Title: Escherichia coli Motility protein B (motB)

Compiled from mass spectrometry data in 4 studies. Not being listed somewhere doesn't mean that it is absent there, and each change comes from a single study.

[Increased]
  Escherichia coli W3110 Δrha cells carrying a rhamnose-inducible expression vector, grown in LB; periplasmic hGH production (DsbA signal peptide) vs empty vector: 3.3x (n=3)
  Escherichia coli W3110 Δrha cells carrying a rhamnose-inducible expression vector, grown in LB; periplasmic hGH production (Hbp signal peptide) vs empty vector: 2.9x (n=3)
  Escherichia coli W3110 Δrha cells carrying a rhamnose-inducible expression vector, grown in LB; periplasmic hGH production (OmpA signal peptide) vs empty vector: 3.6x (n=3)
  Escherichia coli W3110 Δrha cells carrying a rhamnose-inducible expression vector, grown in LB; periplasmic hGH production (PhoA signal peptide) vs empty vector: 1.7x (n=3)
  Escherichia coli K-12 MG1655 cells grown in Gutnick minimal medium and nitrogen-starved for 24 h; hfq deletion vs wild type: 4.8x (n=3)
  Escherichia coli ATCC 25922 grown to early stationary phase in Mueller-Hinton broth; nitroxoline-resistant mutant M7 vs wild type: 2x (n=4)

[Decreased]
  Escherichia coli BW25113 cells grown in Mueller Hinton broth, exponential phase; tolC ybjP double deletion vs wild type, exponential phase: quantified only in WT exponential (n=3)
  Escherichia coli BW25113 cells grown in Mueller Hinton broth, stationary phase; tolC ybjP double deletion vs wild type, stationary phase: quantified only in WT stationary (n=3)